== Whole-cell proteome of unstressed mouse RAW264.7 macrophages (1 to 406 of 5283) ==

RAW264.7 is a mouse macrophage cell line widely used to study innate immune and inflammatory responses. Here, whole-cell lysates of cells kept at normal culture temperature were measured by label-free data-independent acquisition mass spectrometry. They served as the unstressed reference for a heat-stress experiment.

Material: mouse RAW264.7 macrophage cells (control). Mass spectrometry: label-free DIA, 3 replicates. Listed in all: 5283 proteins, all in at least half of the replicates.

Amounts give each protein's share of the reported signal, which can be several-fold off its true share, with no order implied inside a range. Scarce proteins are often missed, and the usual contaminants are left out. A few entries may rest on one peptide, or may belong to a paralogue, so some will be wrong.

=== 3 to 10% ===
Symbol	Accession	Protein name
H2bc7/H2bc12	P10853	Histone H2B type 1-F/J/L
H3c1	P68433	Histone H3.1
H4c1	P62806	Histone H4
Hist2h2aa1	Q6GSS7	Histone H2A type 2-A

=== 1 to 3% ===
Symbol	Accession	Name
Actb	P60710	Actin, cytoplasmic 1
Gapdh	P16858	Glyceraldehyde-3-phosphate dehydrogenase
Ldha	P06151	L-lactate dehydrogenase A chain
Pkm	P52480	Pyruvate kinase PKM

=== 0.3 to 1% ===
Gene name	Accession	Name
Acta2/Actg2	P62737	Actin, aortic smooth muscle
Aldoa	P05064	Fructose-bisphosphate aldolase A
Anxa5	P48036	Annexin A5
Atp5f1a	Q03265	ATP synthase F(1) complex subunit alpha, mitochondrial
Cfl1	P18760	Cofilin-1
Eef1a1	P10126	Elongation factor 1-alpha 1
Eno1	P17182	Alpha-enolase
H1-3	P43277	Histone H1.3
H1-4	P43274	Histone H1.4
H1-5	P43276	Histone H1.5
Hsp90ab1	P11499	Heat shock protein HSP 90-beta
Hsp90b1	P08113	Endoplasmin
Hspa8	P63017	Heat shock cognate 71 kDa protein
Lcp1	Q61233	Plastin-2
Mif	P34884	Macrophage migration inhibitory factor
Nme2	Q01768	Nucleoside diphosphate kinase B
Ppia	P17742	Peptidyl-prolyl cis-trans isomerase A
Prdx1	P35700	Peroxiredoxin-1
Tuba1b	P05213	Tubulin alpha-1B chain
Tubb4b	P68372	Tubulin beta-4B chain

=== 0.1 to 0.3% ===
Gene name	Protein id	Name
Akr1b1	P45376	Aldo-keto reductase family 1 member B1
Anxa2	P07356	Annexin A2
Arhgdia	Q99PT1	Rho GDP-dissociation inhibitor 1
Atp5f1b	P56480	ATP synthase F(1) complex catalytic subunit beta, mitochondrial
Ca2	P00920	Carbonic anhydrase 2
Calm1/Calm2/Calm3	P0DP26	Calmodulin-1
Calr	P14211	Calreticulin
Capg	P24452	Macrophage-capping protein
Cct3	P80318	T-complex protein 1 subunit gamma
Cct8	P42932	T-complex protein 1 subunit theta
Coro1a	O89053	Coronin-1A
Ddx39b	Q9Z1N5	Spliceosome RNA helicase Ddx39b
Eef2	P58252	Elongation factor 2
Eftud2	O08810	116 kDa U5 small nuclear ribonucleoprotein component
Eif4a1	P60843	Eukaryotic initiation factor 4A-I
Eif5a	P63242	Eukaryotic translation initiation factor 5A-1
Got2	P05202	Aspartate aminotransferase, mitochondrial
Gpi	P06745	Glucose-6-phosphate isomerase
H1-1	P43275	Histone H1.1
H1-2	P15864	Histone H1.2
H2az1/H2az2	P0C0S6	Histone H2A.Z
Hnrnpa1	P49312	Heterogeneous nuclear ribonucleoprotein A1
Hnrnpa2b1	O88569	Heterogeneous nuclear ribonucleoproteins A2/B1
Hnrnpa3	Q8BG05	Heterogeneous nuclear ribonucleoprotein A3
Hnrnpc	Q9Z204	Heterogeneous nuclear ribonucleoproteins C1/C2
Hnrnpk	P61979	Heterogeneous nuclear ribonucleoprotein K
Hnrnpu	Q8VEK3	Heterogeneous nuclear ribonucleoprotein U
Hspa5	P20029	Endoplasmic reticulum chaperone BiP
Hspa9	P38647	Stress-70 protein, mitochondrial
Hspd1	P63038	60 kDa heat shock protein, mitochondrial
Hspe1	Q64433	10 kDa heat shock protein, mitochondrial
Lgals3	P16110	Galectin-3
Lmna	P48678	Prelamin-A/C
Mdh1	P14152	Malate dehydrogenase, cytoplasmic
Mdh2	P08249	Malate dehydrogenase, mitochondrial
Ncl	P09405	Nucleolin
Npm1	Q61937	Nucleophosmin
P4hb	P09103	Protein disulfide-isomerase
Pdia3	P27773	Protein disulfide-isomerase A3
Pdia6	Q922R8	Protein disulfide-isomerase A6
Pfn1	P62962	Profilin-1
Pgam1	Q9DBJ1	Phosphoglycerate mutase 1
Pgd	Q9DCD0	6-phosphogluconate dehydrogenase, decarboxylating
Pgk1	P09411	Phosphoglycerate kinase 1
Phb1	P67778	Prohibitin 1
Phgdh	Q61753	D-3-phosphoglycerate dehydrogenase
Pls3	Q99K51	Plastin-3
Pmpcb	Q9CXT8	Mitochondrial-processing peptidase subunit beta
Prdx6	O08709	Peroxiredoxin-6
Psap	Q61207	Prosaposin
Psmc6	P62334	26S proteasome regulatory subunit 10B
Ptma	P26350	Prothymosin alpha
Rack1	P68040	Small ribosomal subunit protein RACK1
Ran	P62827	GTP-binding nuclear protein Ran
Rdx	P26043	Radixin
Rpl12	P35979	Large ribosomal subunit protein uL11
Rpl13	P47963	Large ribosomal subunit protein eL13
Rpl13a	P19253	Large ribosomal subunit protein uL13
Rpl14	Q9CR57	Large ribosomal subunit protein eL14
Rpl15	Q9CZM2	Large ribosomal subunit protein eL15
Rpl18	P35980	Large ribosomal subunit protein eL18
Rpl23	P62830	Large ribosomal subunit protein uL14
Rpl26	P61255	Large ribosomal subunit protein uL24
Rpl27	P61358	Large ribosomal subunit protein eL27
Rpl27a	P14115	Large ribosomal subunit protein uL15
Rpl3	P27659	Large ribosomal subunit protein uL3
Rpl30	P62889	Large ribosomal subunit protein eL30
Rpl31	P62900	Large ribosomal subunit protein eL31
Rpl35	Q6ZWV7	Large ribosomal subunit protein uL29
Rpl6	P47911	Large ribosomal subunit protein eL6
Rpl7	P14148	Large ribosomal subunit protein uL30
Rpl7a	P12970	Large ribosomal subunit protein eL8
Rpl8	P62918	Large ribosomal subunit protein uL2
Rplp2	P99027	Large ribosomal subunit protein P2
Rps11	P62281	Small ribosomal subunit protein uS17
Rps12	P63323	Small ribosomal subunit protein eS12
Rps13	P62301	Small ribosomal subunit protein uS15
Rps14	P62264	Small ribosomal subunit protein uS11
Rps15a	P62245	Small ribosomal subunit protein uS8
Rps18	P62270	Small ribosomal subunit protein uS13
Rps2	P25444	Small ribosomal subunit protein uS5
Rps20	P60867	Small ribosomal subunit protein uS10
Rps25	P62852	Small ribosomal subunit protein eS25
Rps28	P62858	Small ribosomal subunit protein eS28
Rps3	P62908	Small ribosomal subunit protein uS3
Rps6	P62754	Small ribosomal subunit protein eS6
Rps7	P62082	Small ribosomal subunit protein eS7
Rps8	P62242	Small ribosomal subunit protein eS8
Rps9	Q6ZWN5	Small ribosomal subunit protein uS4
Rpsa	P14206	Small ribosomal subunit protein uS2
S100a4	P07091	Protein S100-A4
S100a6	P14069	Protein S100-A6
Set	Q9EQU5	Protein SET
Shmt2	Q9CZN7	Serine hydroxymethyltransferase, mitochondrial
Slc25a5	P51881	ADP/ATP translocase 2
Sod1	P08228	Superoxide dismutase [Cu-Zn]
Tkt	P40142	Transketolase
Tpi1	P17751	Triosephosphate isomerase
Tpm3	P21107	Tropomyosin alpha-3 chain
Tubb2a	Q7TMM9	Tubulin beta-2A chain
Txn	P10639	Thioredoxin
Txndc5	Q91W90	Thioredoxin domain-containing protein 5
Uba52	P62984	Ubiquitin-ribosomal protein eL40 fusion protein
Vdac2	Q60930	Non-selective voltage-gated ion channel VDAC2
Vim	P20152	Vimentin
Ywhag	P61982	14-3-3 protein gamma

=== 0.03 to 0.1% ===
Gene	Accession	Name
Acaa1a	Q921H8	3-ketoacyl-CoA thiolase A, peroxisomal
Acat1	Q8QZT1	Acetyl-CoA acetyltransferase, mitochondrial
Aco2	Q99KI0	Aconitate hydratase, mitochondrial
Actg1	P63260	Actin, cytoplasmic 2
Actn1	Q7TPR4	Alpha-actinin-1
Actr2	P61161	Actin-related protein 2
Actr3	Q99JY9	Actin-related protein 3
Aldh2	P47738	Aldehyde dehydrogenase, mitochondrial
Anp32a	O35381	Acidic leucine-rich nuclear phosphoprotein 32 family member A
Anp32b	Q9EST5	Acidic leucine-rich nuclear phosphoprotein 32 family member B
Anxa1	P10107	Annexin A1
Anxa4	P97429	Annexin A4
Aprt	P08030	Adenine phosphoribosyltransferase
Arf3/Arf1	P61205	ADP-ribosylation factor 3
Arhgdib	Q61599	Rho GDP-dissociation inhibitor 2
Arpc2	Q9CVB6	Actin-related protein 2/3 complex subunit 2
Arpc4	P59999	Actin-related protein 2/3 complex subunit 4
Arpc5	Q9CPW4	Actin-related protein 2/3 complex subunit 5
Asns	Q61024	Asparagine synthetase [glutamine-hydrolyzing]
Asph	Q8BSY0	Aspartyl/asparaginyl beta-hydroxylase
Atic	Q9CWJ9	Bifunctional purine biosynthesis protein ATIC
Atp1a1	Q8VDN2	Sodium/potassium-transporting ATPase subunit alpha-1
Atp5f1c	Q91VR2	ATP synthase F(1) complex subunit gamma, mitochondrial
Atp5me	Q06185	ATP synthase F(0) complex subunit e, mitochondrial
Atp5po	Q9DB20	ATP synthase peripheral stalk subunit OSCP, mitochondrial
Bsg	P18572	Basigin
Cad	B2RQC6	Multifunctional protein CAD
Canx	P35564	Calnexin
Cap1	P40124	Adenylyl cyclase-associated protein 1
Capza1	P47753	F-actin-capping protein subunit alpha-1
Capzb	P47757	F-actin-capping protein subunit beta
Cct2	P80314	T-complex protein 1 subunit beta
Cct4	P80315	T-complex protein 1 subunit delta
Cct5	P80316	T-complex protein 1 subunit epsilon
Cct6a	P80317	T-complex protein 1 subunit zeta
Cd68	P31996	Macrosialin
Cdc42	P60766	Cell division control protein 42 homolog
Cisd2	Q9CQB5	CDGSH iron-sulfur domain-containing protein 2
Ckb	Q04447	Creatine kinase B-type
Clic1	Q9Z1Q5	Chloride intracellular channel protein 1
Cltc	Q68FD5	Clathrin heavy chain 1
Cmpk1	Q9DBP5	UMP-CMP kinase
Cndp2	Q9D1A2	Cytosolic non-specific dipeptidase
Cox5a	P12787	Cytochrome c oxidase subunit 5A, mitochondrial
Cox6b1	P56391	Cytochrome c oxidase subunit 6B1
Cox6c	Q9CPQ1	Cytochrome c oxidase subunit 6C
Cs	Q9CZU6	Citrate synthase, mitochondrial
Ctsb	P10605	Cathepsin B
Ctsz	Q9WUU7	Cathepsin Z
Dad1	P61804	Dolichyl-diphosphooligosaccharide--protein glycosyltransferase subunit DAD1
Dars1	Q922B2	Aspartate--tRNA ligase, cytoplasmic
Ddost	O54734	Dolichyl-diphosphooligosaccharide--protein glycosyltransferase 48 kDa subunit
Ddx1	Q91VR5	ATP-dependent RNA helicase DDX1
Ddx17	Q501J6	Probable ATP-dependent RNA helicase DDX17
Ddx21	Q9JIK5	Nucleolar RNA helicase 2
Ddx3x	Q62167	ATP-dependent RNA helicase DDX3X
Ddx5	Q61656	Probable ATP-dependent RNA helicase DDX5
Dhodh	O35435	Dihydroorotate dehydrogenase (quinone), mitochondrial
Dlat	Q8BMF4	Dihydrolipoyllysine-residue acetyltransferase component of pyruvate dehydrogenase complex, mitochondrial
Dld	O08749	Dihydrolipoyl dehydrogenase, mitochondrial
Dnajc10	Q9DC23	DnaJ homolog subfamily C member 10
Eef1b	O70251	Elongation factor 1-beta
Eef1d	P57776	Elongation factor 1-delta
Eef1g	Q9D8N0	Elongation factor 1-gamma
Eif2s1	Q6ZWX6	Eukaryotic translation initiation factor 2 subunit 1
Eif3a	P23116	Eukaryotic translation initiation factor 3 subunit A
Eif3c	Q8R1B4	Eukaryotic translation initiation factor 3 subunit C
Eif4b	Q8BGD9	Eukaryotic translation initiation factor 4B
Elavl1	P70372	ELAV-like protein 1
Ero1a	Q8R180	ERO1-like protein alpha
Erp29	P57759	Endoplasmic reticulum resident protein 29
Esd	Q9R0P3	S-formylglutathione hydrolase
Etf1	Q8BWY3	Eukaryotic peptide chain release factor subunit 1
Etfb	Q9DCW4	Electron transfer flavoprotein subunit beta
Fau	P62862	Ubiquitin-like FUBI-ribosomal protein eS30 fusion protein
Fdps	Q920E5	Farnesyl pyrophosphate synthase
Fen1	P39749	Flap endonuclease 1
Fh	P97807	Fumarate hydratase, mitochondrial
Fkbp4	P30416	Peptidyl-prolyl cis-trans isomerase FKBP4
Fry	E9Q8I9	Protein furry homolog
Fus	P56959	RNA-binding protein FUS
G6pdx	Q00612	Glucose-6-phosphate 1-dehydrogenase X
Galk1	Q9R0N0	Galactokinase
Ganab	Q8BHN3	Neutral alpha-glucosidase AB
Gdi2	Q61598	Rab GDP dissociation inhibitor beta
Glud1	P26443	Glutamate dehydrogenase 1, mitochondrial
Gna13	P27601	Guanine nucleotide-binding protein subunit alpha-13
Gnai2	P08752	Guanine nucleotide-binding protein G(i) subunit alpha-2
Gnb2	P62880	Guanine nucleotide-binding protein G(I)/G(S)/G(T) subunit beta-2
Got1	P05201	Aspartate aminotransferase, cytoplasmic
Gsn	P13020	Gelsolin
Gusb	P12265	Beta-glucuronidase
H1-0	P10922	Histone H1.0
H2ax	P27661	Histone H2AX
Hars1	Q61035	Histidine--tRNA ligase, cytoplasmic
Hk1	P17710	Hexokinase-1
Hnrnpa0	Q9CX86	Heterogeneous nuclear ribonucleoprotein A0
Hnrnpab	Q99020	Heterogeneous nuclear ribonucleoprotein A/B
Hnrnpd	Q60668	Heterogeneous nuclear ribonucleoprotein D0
Hnrnpdl	Q9Z130	Heterogeneous nuclear ribonucleoprotein D-like
Hnrnpf	Q9Z2X1	Heterogeneous nuclear ribonucleoprotein F
Hnrnph1	O35737	Heterogeneous nuclear ribonucleoprotein H
Hnrnpl	Q8R081	Heterogeneous nuclear ribonucleoprotein L
Hnrnpm	Q9D0E1	Heterogeneous nuclear ribonucleoprotein M
Hprt1	P00493	Hypoxanthine-guanine phosphoribosyltransferase
Hsd17b4	P51660	Peroxisomal multifunctional enzyme type 2
Hsp90aa1	P07901	Heat shock protein HSP 90-alpha
Hspa4	Q61316	Heat shock 70 kDa protein 4
Hyou1	Q9JKR6	Hypoxia up-regulated protein 1
Iars1	Q8BU30	Isoleucine--tRNA ligase, cytoplasmic
Idh1	O88844	Isocitrate dehydrogenase [NADP] cytoplasmic
Idh2	P54071	Isocitrate dehydrogenase [NADP], mitochondrial
Idh3a	Q9D6R2	Isocitrate dehydrogenase [NAD] subunit alpha, mitochondrial
Impdh2	P24547	Inosine-5'-monophosphate dehydrogenase 2
Khsrp	Q3U0V1	Far upstream element-binding protein 2
Kpnb1	P70168	Importin subunit beta-1
Lgals1	P16045	Galectin-1
Lman2	Q9DBH5	Vesicular integral-membrane protein VIP36
Lmnb1	P14733	Lamin-B1
Lmnb2	P21619	Lamin-B2
Lonp1	Q8CGK3	Lon protease homolog, mitochondrial
Lrrc59	Q922Q8	Leucine-rich repeat-containing protein 59
Macroh2a1	Q9QZQ8	Core histone macro-H2A.1
Mapk15	Q80Y86	Mitogen-activated protein kinase 15
Mcm3	P25206	DNA replication licensing factor MCM3
Msn	P26041	Moesin
Mtco2	P00405	Cytochrome c oxidase subunit 2
Mthfd1	Q922D8	C-1-tetrahydrofolate synthase, cytoplasmic
Mthfd1l	Q3V3R1	Monofunctional C1-tetrahydrofolate synthase, mitochondrial
Mybbp1a	Q7TPV4	Myb-binding protein 1A
Myh9	Q8VDD5	Myosin-9
Myl12b	Q3THE2	Myosin regulatory light chain 12B
Myl6	Q60605	Myosin light polypeptide 6
Naca	P70670	Nascent polypeptide-associated complex subunit alpha, muscle-specific form
Nars1	Q8BP47	Asparagine--tRNA ligase, cytoplasmic
Ndufs1	Q91VD9	NADH-ubiquinone oxidoreductase 75 kDa subunit, mitochondrial
Nme1	P15532	Nucleoside diphosphate kinase A
Nono	Q99K48	Non-POU domain-containing octamer-binding protein
Nsf	P46460	Vesicle-fusing ATPase
Nudc	O35685	Nuclear migration protein nudC
Nup35	Q8R4R6	Nucleoporin NUP35
Oat	P29758	Ornithine aminotransferase, mitochondrial
Ogt	Q8CGY8	UDP-N-acetylglucosamine--peptide N-acetylglucosaminyltransferase 110 kDa subunit
P10404	P10404	MLV-related proviral Env polyprotein
Pa2g4	P50580	Proliferation-associated protein 2G4
Pabpc1	P29341	Polyadenylate-binding protein 1
Pabpn1	Q8CCS6	Polyadenylate-binding protein 2
Paics	Q9DCL9	Bifunctional phosphoribosylaminoimidazole carboxylase/phosphoribosylaminoimidazole succinocarboxamide synthetase
Park7	Q99LX0	Parkinson disease protein 7 homolog
Pcbp1	P60335	Poly(rC)-binding protein 1
Pcbp2	Q61990	Poly(rC)-binding protein 2
Pcna	P17918	Proliferating cell nuclear antigen
Pebp1	P70296	Phosphatidylethanolamine-binding protein 1
Pfkl	P12382	ATP-dependent 6-phosphofructokinase, liver type
Phb2	O35129	Prohibitin-2
Ppib	P24369	Peptidyl-prolyl cis-trans isomerase B
Ppid	Q9CR16	Peptidyl-prolyl cis-trans isomerase D
Ppp2r1a	Q76MZ3	Serine/threonine-protein phosphatase 2A 65 kDa regulatory subunit A alpha isoform
Prdx2	Q61171	Peroxiredoxin-2
Prdx3	P20108	Thioredoxin-dependent peroxide reductase, mitochondrial
Prdx5	P99029	Peroxiredoxin-5, mitochondrial
Prep	Q9QUR6	Prolyl endopeptidase
Prkcsh	O08795	Glucosidase 2 subunit beta
Psat1	Q99K85	Phosphoserine aminotransferase
Psma1	Q9R1P4	Proteasome subunit alpha type-1
Psma4	Q9R1P0	Proteasome subunit alpha type-4
Psma5	Q9Z2U1	Proteasome subunit alpha type-5
Psma6	Q9QUM9	Proteasome subunit alpha type-6
Psma7	Q9Z2U0	Proteasome subunit alpha type-7
Psmb1	O09061	Proteasome subunit beta type-1
Psmb6	Q60692	Proteasome subunit beta type-6
Psmd11	Q8BG32	26S proteasome non-ATPase regulatory subunit 11
Psmd5	Q8BJY1	26S proteasome non-ATPase regulatory subunit 5
Ptbp1	P17225	Polypyrimidine tract-binding protein 1
Ptges3	Q9R0Q7	Prostaglandin E synthase 3
Ptpn6	P29351	Tyrosine-protein phosphatase non-receptor type 6
Rab11b	P46638	Ras-related protein Rab-11B
Rab37	Q9JKM7	Ras-related protein Rab-37
Rab7a	P51150	Ras-related protein Rab-7a
Rab8a	P55258	Ras-related protein Rab-8A
Rac1	P63001	Ras-related C3 botulinum toxin substrate 1
Rac2	Q05144	Ras-related C3 botulinum toxin substrate 2
Ranbp1	P34022	Ran-specific GTPase-activating protein
Ranbp2	Q9ERU9	E3 SUMO-protein ligase RanBP2
Rap1a	P62835	Ras-related protein Rap-1A
Rbmxl1	Q91VM5	RNA binding motif protein, X-linked-like-1
Rcc2	Q8BK67	Protein RCC2
Rhoc	Q62159	Rho-related GTP-binding protein RhoC
Rnh1	Q91VI7	Ribonuclease inhibitor
Rpl10	Q6ZWV3	Large ribosomal subunit protein uL16
Rpl10a	P53026	Large ribosomal subunit protein uL1
Rpl11	Q9CXW4	Large ribosomal subunit protein uL5
Rpl17	Q9CPR4	Large ribosomal subunit protein uL22
Rpl18a	P62717	Large ribosomal subunit protein eL20
Rpl19	P84099	Large ribosomal subunit protein eL19
Rpl21	O09167	Large ribosomal subunit protein eL21
Rpl22	P67984	Large ribosomal subunit protein eL22
Rpl23a	P62751	Large ribosomal subunit protein uL23
Rpl24	Q8BP67	Large ribosomal subunit protein eL24
Rpl28	P41105	Large ribosomal subunit protein eL28
Rpl32	P62911	Large ribosomal subunit protein eL32
Rpl35a	O55142	Large ribosomal subunit protein eL33
Rpl36	P47964	Large ribosomal subunit protein eL36
Rpl36a	P83882	Large ribosomal subunit protein eL42
Rpl38	Q9JJI8	Large ribosomal subunit protein eL38
Rpl4	Q9D8E6	Large ribosomal subunit protein uL4
Rpl5	P47962	Large ribosomal subunit protein uL18
Rpl9	P51410	Large ribosomal subunit protein uL6
Rplp0	P14869	Large ribosomal subunit protein uL10
Rplp1	P47955	Large ribosomal subunit protein P1
Rpn1	Q91YQ5	Dolichyl-diphosphooligosaccharide--protein glycosyltransferase subunit 1
Rps10	P63325	Small ribosomal subunit protein eS10
Rps16	P14131	Small ribosomal subunit protein uS9
Rps17	P63276	Small ribosomal subunit protein eS17
Rps19	Q9CZX8	Small ribosomal subunit protein eS19
Rps21	Q9CQR2	Small ribosomal subunit protein eS21
Rps23	P62267	Small ribosomal subunit protein uS12
Rps26	P62855	Small ribosomal subunit protein eS26
Rps27l	Q6ZWY3	Small ribosomal subunit protein eS27-like
Rps3a	P97351	Small ribosomal subunit protein eS1
Rps4x	P62702	Small ribosomal subunit protein eS4
Rps5	P97461	Small ribosomal subunit protein uS7
Rtn4	Q99P72	Reticulon-4
Ruvbl2	Q9WTM5	RuvB-like 2
Sars1	P26638	Serine--tRNA ligase, cytoplasmic
Sdha	Q8K2B3	Succinate dehydrogenase [ubiquinone] flavoprotein subunit, mitochondrial
Selenbp1	P17563	Methanethiol oxidase
Sfpq	Q8VIJ6	Splicing factor, proline- and glutamine-rich
Sh3bgrl3	Q91VW3	SH3 domain-binding glutamic acid-rich-like protein 3
Slc25a3	Q8VEM8	Solute carrier family 25 member 3
Slc25a4	P48962	ADP/ATP translocase 1
Smarca5	Q91ZW3	SWI/SNF-related matrix-associated actin-dependent regulator of chromatin subfamily A member 5
Snd1	Q78PY7	Staphylococcal nuclease domain-containing protein 1
Snrpa	Q62189	U1 small nuclear ribonucleoprotein A
Snrpb/Snrpn	P27048	Small nuclear ribonucleoprotein-associated protein B
Snrpd2	P62317	Small nuclear ribonucleoprotein Sm D2
Snrpd3	P62320	Small nuclear ribonucleoprotein Sm D3
Srm	Q64674	Spermidine synthase
Srsf1	Q6PDM2	Serine/arginine-rich splicing factor 1
Srsf2	Q62093	Serine/arginine-rich splicing factor 2
Srsf3	P84104	Serine/arginine-rich splicing factor 3
Srsf4	Q8VE97	Serine/arginine-rich splicing factor 4
Srsf7	Q8BL97	Serine/arginine-rich splicing factor 7
Stip1	Q60864	Stress-induced-phosphoprotein 1
Stmn1	P54227	Stathmin
Stom	P54116	Stomatin
Syncrip	Q7TMK9	Heterogeneous nuclear ribonucleoprotein Q
Tagln2	Q9WVA4	Transgelin-2
Taldo1	Q93092	Transaldolase
Tcp1	P11983	T-complex protein 1 subunit alpha
Tln1	P26039	Talin-1
Tmod3	Q9JHJ0	Tropomodulin-3
Tmpo	Q61033	Lamina-associated polypeptide 2, isoforms alpha/zeta
Tpt1	P63028	Translationally-controlled tumor protein
Trap1	Q9CQN1	Heat shock protein 75 kDa, mitochondrial
Trim28	Q62318	Transcription intermediary factor 1-beta
Tubb5	P99024	Tubulin beta-5 chain
Tufm	Q8BFR5	Elongation factor Tu, mitochondrial
Txnl1	Q8CDN6	Thioredoxin-like protein 1
U2af1	Q9D883	Splicing factor U2AF 35 kDa subunit
Uba1	Q02053	Ubiquitin-like modifier-activating enzyme 1
Ube2n	P61089	Ubiquitin-conjugating enzyme E2 N
Ube2v1	Q9CZY3	Ubiquitin-conjugating enzyme E2 variant 1
Uqcrc1	Q9CZ13	Cytochrome b-c1 complex subunit 1, mitochondrial
Vars1	Q9Z1Q9	Valine--tRNA ligase
Vat1	Q62465	Synaptic vesicle membrane protein VAT-1 homolog
Vcp	Q01853	Transitional endoplasmic reticulum ATPase
Vdac1	Q60932	Non-selective voltage-gated ion channel VDAC1
Ybx1	P62960	Y-box-binding protein 1
Ywhae	P62259	14-3-3 protein epsilon
Ywhah	P68510	14-3-3 protein eta
Ywhaz	P63101	14-3-3 protein zeta/delta

Core histones, glycolytic enzymes (Pkm, Gapdh, Ldha, Eno1, Aldoa, Pgk1, Tpi1), actin, tubulin and translation elongation factors dominate the top, as expected for a proliferating cultured cell line. Immune-related proteins such as Plastin-2 (Lcp1), Mif and S100a4 also rank high. Some closely related isoforms, such as Acta2/Actg2, share peptides with their ubiquitous paralogs, so their assignment may be ambiguous.